## Arabidopsis thaliana At2g39805, Protein YIP

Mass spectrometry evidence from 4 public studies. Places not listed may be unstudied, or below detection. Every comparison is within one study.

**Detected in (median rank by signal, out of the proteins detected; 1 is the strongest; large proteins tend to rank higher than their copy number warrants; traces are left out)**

root; #3000 of 7300 (2 studies, 2200 to 3700)
seed; #4000 of 7800 (1 study)

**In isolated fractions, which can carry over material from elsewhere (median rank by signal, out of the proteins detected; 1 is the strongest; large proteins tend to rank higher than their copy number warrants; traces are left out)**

cultured cells, clathrin-coated vesicles; #940 of 3400 (1 study)